PA0354 – Uncharacterized protein in Pseudomonas aeruginosa

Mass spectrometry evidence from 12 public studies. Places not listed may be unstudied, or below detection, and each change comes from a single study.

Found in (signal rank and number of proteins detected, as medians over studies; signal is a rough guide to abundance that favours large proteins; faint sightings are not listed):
* cultured cells (Pseudomonas aeruginosa with Pseudomonas phage WCHPA-P1): rank 440 of 3400 (1 study)
* cultured cells (Pseudomonas aeruginosa with Pseudomonas phage phiKZ): rank 690 of 3000 (2 studies, 560 to 820)
* cultured cells: rank 900 of 3100 (8 studies, middle half 740 to 1500)
* intracellular in epithelial cells (Pseudomonas aeruginosa with Homo sapiens): rank 1400 of 4200 (1 study)

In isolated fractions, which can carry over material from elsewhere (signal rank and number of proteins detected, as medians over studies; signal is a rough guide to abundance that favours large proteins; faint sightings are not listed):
* cultured cells, extracellular vesicles: rank 340 of 1500 (2 studies, 300 to 380)